**SAFB (Uncharacterized protein), Gallus gallus**

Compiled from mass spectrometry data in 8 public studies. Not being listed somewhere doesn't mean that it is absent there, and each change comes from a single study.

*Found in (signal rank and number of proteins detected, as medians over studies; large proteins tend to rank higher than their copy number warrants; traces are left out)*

- bursa of Fabricius (Gallus gallus with Reticuloendotheliosis virus); no. 450 of 5600 (1 study)
- brain; no. 800 of 6300 (1 study)
- chondrogenic micromass culture; no. 1100 of 5900 (1 study)
- DT40 cells; no. 1500 of 5100 (2 studies, 1300 to 1800)
- midbrain; no. 1700 of 5800 (1 study)
- liver; no. 3200 of 5300 (1 study)

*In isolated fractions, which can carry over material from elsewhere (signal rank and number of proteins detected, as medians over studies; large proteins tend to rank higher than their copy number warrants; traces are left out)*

- DT40 cells, chromatin; no. 170 of 4200 (1 study)

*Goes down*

- day 15 vs day 1 of chondrogenic culture, in chondrogenic micromass cultures from chicken embryonic limb bud chondroprogenitor cells: 5.1x (n=3)
- day 6 vs day 1 of chondrogenic culture, in chondrogenic micromass cultures from chicken embryonic limb bud chondroprogenitor cells: 3.2x (n=3)

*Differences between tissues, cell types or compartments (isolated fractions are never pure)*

- migrasomes (collagen) vs cell body, in Gallus gallus embryo cells: 2.8x lower (n=3)
- migrasomes (trypsin) vs cell body, in Gallus gallus embryo cells: 2.8x lower (n=2)